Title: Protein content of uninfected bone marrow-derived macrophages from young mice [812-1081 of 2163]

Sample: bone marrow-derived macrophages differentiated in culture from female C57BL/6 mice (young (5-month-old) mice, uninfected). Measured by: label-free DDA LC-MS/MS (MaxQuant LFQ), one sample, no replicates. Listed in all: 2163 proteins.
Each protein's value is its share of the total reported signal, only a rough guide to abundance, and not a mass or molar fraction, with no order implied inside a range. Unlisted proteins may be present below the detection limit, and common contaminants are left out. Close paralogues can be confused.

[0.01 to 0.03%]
Symbol,Accession,Description
Abce1,P61222,ATP-binding cassette sub-family E member 1
Abcf1,Q6P542,ATP-binding cassette sub-family F member 1
Abi1,Q8CBW3,Abl interactor 1
Acadm,P45952,"Medium-chain specific acyl-CoA dehydrogenase, mitochondrial"
Acads,Q07417,"Short-chain specific acyl-CoA dehydrogenase, mitochondrial"
Acat1,Q8QZT1,"Acetyl-CoA acetyltransferase, mitochondrial"
Acp1,Q9D358,Low molecular weight phosphotyrosine protein phosphatase
Acp2,P24638,Lysosomal acid phosphatase
Adprh,P54923,ADP-ribosylhydrolase ARH1
Adss1,P28650,Adenylosuccinate synthetase isozyme 1
Ahcyl2,Q68FL4,Putative adenosylhomocysteinase 3
Aifm1,Q9Z0X1,"Apoptosis-inducing factor 1, mitochondrial"
Aimp1,P31230,Aminoacyl tRNA synthase complex-interacting multifunctional protein 1
Ak2,Q9WTP6,"Adenylate kinase 2, mitochondrial"
Akr1c13,Q8VC28,Aldo-keto reductase family 1 member C13
Anxa11,P97384,Annexin A11
Ap1b1,O35643,AP-1 complex subunit beta-1
Ap1m1,P35585,AP-1 complex subunit mu-1
Ap3d1,O54774,AP-3 complex subunit delta-1
Ap3m1,Q9JKC8,AP-3 complex subunit mu-1
Apeh,Q8R146,Acylamino-acid-releasing enzyme
Apobr,Q8VBT6,Apolipoprotein B receptor
Arfip1,G5E8V9,Arfaptin-1
Arhgap1,Q5FWK3,Rho GTPase-activating protein 1
Arhgap45,Q3TBD2,Rho GTPase-activating protein 45
Arpp19,P56212,cAMP-regulated phosphoprotein 19
Arsb,P50429,Arylsulfatase B
Asl,Q91YI0,Argininosuccinate lyase
Atl3,Q91YH5,Atlastin-3
Atp5f1e,P56382,"ATP synthase F(1) complex subunit epsilon, mitochondrial"
Banf1,O54962,Barrier-to-autointegration factor
Bid,P70444,BH3-interacting domain death agonist
Bin1,O08539,Myc box-dependent-interacting protein 1
Blmh,Q8R016,Bleomycin hydrolase
Btf3l4,Q9CQH7,Transcription factor BTF3 homolog 4
C1qbp,O35658,"Complement component 1 Q subcomponent-binding protein, mitochondrial"
Camk2d,Q6PHZ2,Calcium/calmodulin-dependent protein kinase type II subunit delta
Cand1,Q6ZQ38,Cullin-associated NEDD8-dissociated protein 1
Cast,P51125,Calpastatin
Cbx3,P23198,Chromobox protein homolog 3
Cd84,Q18PI6,SLAM family member 5
Cdc37,Q61081,Hsp90 co-chaperone Cdc37
Cdipt,Q8VDP6,CDP-diacylglycerol--inositol 3-phosphatidyltransferase
Cfp,P11680,Properdin
Chmp5,Q9D7S9,Charged multivesicular body protein 5
Clint1,Q99KN9,Clathrin interactor 1
Commd5,Q8R395,COMM domain-containing protein 5
Comtd1,Q8BIG7,Catechol O-methyltransferase domain-containing protein 1
Copb2,O55029,Coatomer subunit beta'
Copg1,Q9QZE5,Coatomer subunit gamma-1
Cpne3,Q8BT60,Copine-3
Cyc1,Q9D0M3,"Cytochrome c1, heme protein, mitochondrial"
Dctn1,O08788,Dynactin subunit 1
Ddx17,Q501J6,Probable ATP-dependent RNA helicase DDX17
Ddx39b,Q9Z1N5,Spliceosome RNA helicase Ddx39b
Degs1,O09005,Sphingolipid delta(4)-desaturase DES1
Dhrs1,Q99L04,Dehydrogenase/reductase SDR family member 1
Dhx9,O70133,ATP-dependent RNA helicase A
Dlat,Q8BMF4,"Dihydrolipoyllysine-residue acetyltransferase component of pyruvate dehydrogenase complex, mitochondrial"
Dlst,Q9D2G2,"Dihydrolipoyllysine-residue succinyltransferase component of 2-oxoglutarate dehydrogenase complex, mitochondrial"
Dnaja1,P63037,DnaJ homolog subfamily A member 1
Dnase2,P56542,Deoxyribonuclease-2-alpha
Dnm2,P39054,Dynamin-2
Dnpep,Q9Z2W0,Aspartyl aminopeptidase
Dock2,Q8C3J5,Dedicator of cytokinesis protein 2
Dync1i2,O88487,Cytoplasmic dynein 1 intermediate chain 2
Dync1li1,Q8R1Q8,Cytoplasmic dynein 1 light intermediate chain 1
Dynll1,P63168,"Dynein light chain 1, cytoplasmic"
Dynlt1,P51807,Dynein light chain Tctex-type 1
Eea1,Q8BL66,Early endosome antigen 1
Eif3b,Q8JZQ9,Eukaryotic translation initiation factor 3 subunit B
Eif3c,Q8R1B4,Eukaryotic translation initiation factor 3 subunit C
Eif3d,O70194,Eukaryotic translation initiation factor 3 subunit D
Eif3f,Q9DCH4,Eukaryotic translation initiation factor 3 subunit F
Eif3g,Q9Z1D1,Eukaryotic translation initiation factor 3 subunit G
Eif3m,Q99JX4,Eukaryotic translation initiation factor 3 subunit M
Eif4a3,Q91VC3,Eukaryotic initiation factor 4A-III
Eif4g1,Q6NZJ6,Eukaryotic translation initiation factor 4 gamma 1
Eif5b,Q05D44,Eukaryotic translation initiation factor 5B
Eif6,O55135,Eukaryotic translation initiation factor 6
Elavl1,P70372,ELAV-like protein 1
Erp44,Q9D1Q6,Endoplasmic reticulum resident protein 44
Etf1,Q8BWY3,Eukaryotic peptide chain release factor subunit 1
Ewsr1,Q61545,RNA-binding protein EWS
Fabp4,P04117,"Fatty acid-binding protein, adipocyte"
FAM120A,Q6A0A9,Constitutive coactivator of PPAR-gamma-like protein 1
Farsa,Q8C0C7,Phenylalanine--tRNA ligase alpha subunit
Farsb,Q9WUA2,Phenylalanine--tRNA ligase beta subunit
Fbln1,Q08879,Fibulin-1
Fdps,Q920E5,Farnesyl pyrophosphate synthase
Flii,Q9JJ28,Protein flightless-1 homolog
Fmnl1,Q9JL26,Formin-like protein 1
Fus,P56959,RNA-binding protein FUS
Fyb1,O35601,FYN-binding protein 1
G3bp1,P97855,Ras GTPase-activating protein-binding protein 1
Gars1,Q9CZD3,Glycine--tRNA ligase
Gart,Q64737,Trifunctional purine biosynthetic protein adenosine-3
Gatd3,Q9D172,"Glutamine amidotransferase-like class 1 domain-containing protein 3, mitochondrial"
Get3,O54984,ATPase GET3
Glb1,P23780,Beta-galactosidase
Glod4,Q9CPV4,Glyoxalase domain-containing protein 4
Glrx3,Q9CQM9,Glutaredoxin-3
Gnai3,Q9DC51,Guanine nucleotide-binding protein G(i) subunit alpha-3
Gpsm3,Q3U1Z5,G-protein-signaling modulator 3
Gspt1,Q8R050,Eukaryotic peptide chain release factor GTP-binding subunit ERF3A
H1-0,P10922,Histone H1.0
Hadh,Q61425,"Hydroxyacyl-coenzyme A dehydrogenase, mitochondrial"
Hdlbp,Q8VDJ3,Vigilin
Hint2,Q9D0S9,Adenosine 5'-monophosphoramidase HINT2
Hmgb2,P30681,High mobility group protein B2
Hmgcl,P38060,"Hydroxymethylglutaryl-CoA lyase, mitochondrial"
Hmox2,O70252,Heme oxygenase 2
Hnrnph2,P70333,Heterogeneous nuclear ribonucleoprotein H2
Hp1bp3,Q3TEA8,Heterochromatin protein 1-binding protein 3
Hpcal1/Hpca,P62748,Hippocalcin-like protein 1
Hs1bp3,Q3TC93,HCLS1-binding protein 3
Hvcn1,Q3U2S8,Voltage-gated hydrogen channel 1
Idh3b,Q91VA7,Isocitrate dehydrogenase
Idh3g,P70404,"Isocitrate dehydrogenase [NAD] subunit gamma 1, mitochondrial"
Ilk,O55222,Scaffold protein ILK
Impdh2,P24547,Inosine-5'-monophosphate dehydrogenase 2
Inpp5d,Q9ES52,"Phosphatidylinositol 3,4,5-trisphosphate 5-phosphatase 1"
Ipo5,Q8BKC5,Importin-5
Itgb1,P09055,Integrin beta-1
Kgd4,Q9CQX8,Alpha-ketoglutarate dehydrogenase component 4
Khdrbs1,Q60749,"KH domain-containing, RNA-binding, signal transduction-associated protein 1"
Khsrp,Q3U0V1,Far upstream element-binding protein 2
Kif5b,Q61768,Kinesin-1 heavy chain
Lamtor2,Q9JHS3,Ragulator complex protein LAMTOR2
Letm1,Q9Z2I0,Mitochondrial proton/calcium exchanger protein
Lman1,Q9D0F3,Protein ERGIC-53
Lman2,Q9DBH5,Vesicular integral-membrane protein VIP36
Lmnb1,P14733,Lamin-B1
Lnpep,Q8C129,Leucyl-cystinyl aminopeptidase
Lta4h,P24527,Leukotriene A-4 hydrolase
Lxn,P70202,Latexin
Lypla2,Q9WTL7,Acyl-protein thioesterase 2
Maoa,Q64133,Amine oxidase [flavin-containing] A
Map4,P27546,Microtubule-associated protein 4
Mlec,Q6ZQI3,Malectin
Mrpl12,Q9DB15,Large ribosomal subunit protein bL12m
Mtap,Q9CQ65,S-methyl-5'-thioadenosine phosphorylase
Mybbp1a,Q7TPV4,Myb-binding protein 1A
Myo1g,Q5SUA5,Unconventional myosin-Ig
Myo9b,Q9QY06,Unconventional myosin-IXb
Naa50,Q6PGB6,N-alpha-acetyltransferase 50
Nagk,Q9QZ08,N-acetyl-D-glucosamine kinase
Nampt,Q99KQ4,Nicotinamide phosphoribosyltransferase
Nans,Q99J77,N-acetylneuraminate-9-phosphate synthase
Nap1l4,Q78ZA7,Nucleosome assembly protein 1-like 4
Nckap1l,Q8K1X4,Nck-associated protein 1-like
Ncstn,P57716,Nicastrin
Necap2,Q9D1J1,Adaptin ear-binding coat-associated protein 2
Nfxl1,E9Q8I7,"Nuclear transcription factor, X-box binding-like 1"
Nmt1,O70310,Glycylpeptide N-tetradecanoyltransferase 1
Npepps,Q11011,Puromycin-sensitive aminopeptidase
Nsf,P46460,Vesicle-fusing ATPase
Nsfl1c,Q9CZ44,NSFL1 cofactor p47
Nt5c,Q9JM14,"5'(3')-deoxyribonucleotidase, cytosolic type"
Nucb1,Q02819,Nucleobindin-1
Ogdh,Q60597,2-oxoglutarate dehydrogenase complex component E1
Ola1,Q9CZ30,Obg-like ATPase 1
Otub1,Q7TQI3,Ubiquitin thioesterase OTUB1
Pafah1b2,Q61206,Platelet-activating factor acetylhydrolase IB subunit alpha2
Paics,Q9DCL9,Bifunctional phosphoribosylaminoimidazole carboxylase/phosphoribosylaminoimidazole succinocarboxamide synthetase
Pak2,Q8CIN4,Serine/threonine-protein kinase PAK 2
Pcna,P17918,Proliferating cell nuclear antigen
Pctp,P53808,Phosphatidylcholine transfer protein
Pdlim5,Q8CI51,PDZ and LIM domain protein 5
Phgdh,Q61753,D-3-phosphoglycerate dehydrogenase
Pik3c3,Q6PF93,Phosphatidylinositol 3-kinase catalytic subunit type 3
Plbd2,Q3TCN2,Putative phospholipase B-like 2
Plcg2,Q8CIH5,"1-phosphatidylinositol 4,5-bisphosphate phosphodiesterase gamma-2"
Plpbp,Q9Z2Y8,Pyridoxal phosphate homeostasis protein
Pmm2,Q9Z2M7,Phosphomannomutase 2
Ppp1cb,P62141,Serine/threonine-protein phosphatase PP1-beta catalytic subunit
Ppp1r2,Q9DCL8,Protein phosphatase inhibitor 2
Ppp2r2a,Q6P1F6,Serine/threonine-protein phosphatase 2A 55 kDa regulatory subunit B alpha isoform
Ppp3ca,P63328,Protein phosphatase 3 catalytic subunit alpha
Prep,Q9QUR6,Prolyl endopeptidase
Prkcd,P28867,Protein kinase C delta type
Prps2,Q9CS42,Ribose-phosphate pyrophosphokinase 2
Psmb5,O55234,Proteasome subunit beta type-5
Psmc3,O88685,26S proteasome regulatory subunit 6A
Psmc4,P54775,26S proteasome regulatory subunit 6B
Psmc5,P62196,26S proteasome regulatory subunit 8
Psmc6,P62334,26S proteasome regulatory subunit 10B
Psmd12,Q9D8W5,26S proteasome non-ATPase regulatory subunit 12
Psmd3,P14685,26S proteasome non-ATPase regulatory subunit 3
Psmd6,Q99JI4,26S proteasome non-ATPase regulatory subunit 6
Psmd8,Q9CX56,26S proteasome non-ATPase regulatory subunit 8
Ptk2b,Q9QVP9,Protein-tyrosine kinase 2-beta
Ptpa,P58389,Serine/threonine-protein phosphatase 2A activator
Purb,O35295,Transcriptional regulator protein Pur-beta
Pygl,Q9ET01,"Glycogen phosphorylase, liver form"
Qars1,Q8BML9,Glutamine--tRNA ligase
Rab21,P35282,Ras-related protein Rab-21
Rab31,Q921E2,Ras-related protein Rab-31
Rab32,Q9CZE3,Ras-related protein Rab-32
Rab5b,P61021,Ras-related protein Rab-5B
Rad23b,P54728,UV excision repair protein RAD23 homolog B
Raly,Q64012,RNA-binding protein Raly
Rassf2,Q8BMS9,Ras association domain-containing protein 2
Rbbp4,Q60972,Histone-binding protein RBBP4
Rgs10,Q9CQE5,Regulator of G-protein signaling 10
Rsu1,Q01730,Ras suppressor protein 1
Rtcb,Q99LF4,RNA-splicing ligase RtcB homolog
Sacm1l,Q9EP69,Phosphatidylinositol-3-phosphatase SAC1
Scamp2,Q9ERN0,Secretory carrier-associated membrane protein 2
Scarb2,O35114,Lysosome membrane protein 2
Sdha,Q8K2B3,"Succinate dehydrogenase [ubiquinone] flavoprotein subunit, mitochondrial"
Sec11a,Q9R0P6,Signal peptidase complex catalytic subunit SEC11A
Sec22b,O08547,Vesicle-trafficking protein SEC22b
Sec31a,Q3UPL0,Protein transport protein Sec31A
Sec62,Q8BU14,Translocation protein SEC62
Septin8,Q8CHH9,Septin-8
Serpinf1,P97298,Pigment epithelium-derived factor
Sfxn3,Q91V61,Sideroflexin-3
Sh3pxd2b,A2AAY5,SH3 and PX domain-containing protein 2B
Shmt2,Q9CZN7,"Serine hydroxymethyltransferase, mitochondrial"
Shtn1,Q8K2Q9,Shootin-1
Sirt2,Q8VDQ8,NAD-dependent protein deacetylase sirtuin-2
Slc25a12,Q8BH59,"Electrogenic aspartate/glutamate antiporter SLC25A12, mitochondrial"
Slc31a1,Q8K211,High affinity copper uptake protein 1
Slc37a2,Q9WU81,Glucose-6-phosphate exchanger SLC37A2
Snap23,O09044,Synaptosomal-associated protein 23
Snrnp70,Q62376,U1 small nuclear ribonucleoprotein 70 kDa
Snrpf,P62307,Small nuclear ribonucleoprotein F
Snu13,Q9D0T1,NHP2-like protein 1
Spcs1,Q9D958,Signal peptidase complex subunit 1
Spcs3,Q6ZWQ7,Signal peptidase complex subunit 3
Sqor,Q9R112,"Sulfide:quinone oxidoreductase, mitochondrial"
Srp72,F8VQC1,Signal recognition particle subunit SRP72
Srsf1,Q6PDM2,Serine/arginine-rich splicing factor 1
Srsf5,O35326,Serine/arginine-rich splicing factor 5
Srxn1,Q9D975,Sulfiredoxin-1
Ssr4,Q62186,Translocon-associated protein subunit delta
Stmn1,P54227,Stathmin
Strap,Q9Z1Z2,Serine-threonine kinase receptor-associated protein
Sucla2,Q9Z2I9,"Succinate--CoA ligase [ADP-forming] subunit beta, mitochondrial"
Syap1,Q9D5V6,Synapse-associated protein 1
Tardbp,Q921F2,TAR DNA-binding protein 43
Tecr,Q9CY27,Very-long-chain enoyl-CoA reductase
Tex264,E9Q137,Testis-expressed protein 264 homolog
Timm13,P62075,Mitochondrial import inner membrane translocase subunit Tim13
Tlr13,Q6R5N8,Toll-like receptor 13
Tm9sf3,Q9ET30,Transmembrane 9 superfamily member 3
Tmod3,Q9JHJ0,Tropomodulin-3
Tmpo,Q61029,"Lamina-associated polypeptide 2, isoforms beta/delta/epsilon/gamma"
Tmx1,Q8VBT0,Thioredoxin-related transmembrane protein 1
Tom1,O88746,Target of Myb1 membrane trafficking protein
Tomm22,Q9CPQ3,Mitochondrial import receptor subunit TOM22 homolog
Tor1aip1,Q921T2,Torsin-1A-interacting protein 1
Tpp2,Q64514,Tripeptidyl-peptidase 2
Trmt112,Q9DCG9,Multifunctional methyltransferase subunit TRM112-like protein
Tubb6,Q922F4,Tubulin beta-6 chain
Twf1,Q91YR1,Twinfilin-1
Txndc5,Q91W90,Thioredoxin domain-containing protein 5
Ubap2l,Q80X50,Ubiquitin-associated protein 2-like
Ube2k,P61087,Ubiquitin-conjugating enzyme E2 K
Ube2m,P61082,NEDD8-conjugating enzyme Ubc12
Ubl5,Q9EPV8,Ubiquitin-like protein 5
Ubqln1,Q8R317,Ubiquilin-1
Uchl3/Uchl4,Q9JKB1,Ubiquitin carboxyl-terminal hydrolase isozyme L3
Upf1,Q9EPU0,Regulator of nonsense transcripts 1
Vars1,Q9Z1Q9,Valine--tRNA ligase
Vasp,P70460,Vasodilator-stimulated phosphoprotein
Vcl,Q64727,Vinculin
Wasf2,Q8BH43,Actin-binding protein WASF2
Ykt6,Q9CQW1,Synaptobrevin homolog YKT6